## Mus musculus Actl7a – Actin-like protein 7A [Q9QY84]

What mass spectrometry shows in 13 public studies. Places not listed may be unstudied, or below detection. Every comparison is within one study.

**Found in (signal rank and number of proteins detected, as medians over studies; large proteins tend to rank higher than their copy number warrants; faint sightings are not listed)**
• sperm; rank 1100 of 4200 (3 studies, 590 to 1200)
• testis; rank 1400 of 4400 (6 studies, 740 to 2600)
• round spermatids; rank 1900 of 6100 (2 studies, 1600 to 2100)

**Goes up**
• sorted male germ cells from mouse testis; round spermatids vs late diplotene spermatocytes: quantified only in Round spermatids (n=3)

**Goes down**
• sperm from the cauda epididymis of 8-week-old male mice; Tmem232 knockout vs wild type: 2.7-fold (n=3)
• testis of 11-month-old male mice; human aromatase overexpression (AROM+) vs wild type: 2.8-fold (n=3)
• testes of adult mice; Mov10l1 conditional knockout vs littermate control: 55-fold (n=5)
• testis of six-week-old male C57 mice; NHWD870 (4 mg/kg, 3 weeks) vs untreated: 1.7-fold (n=3)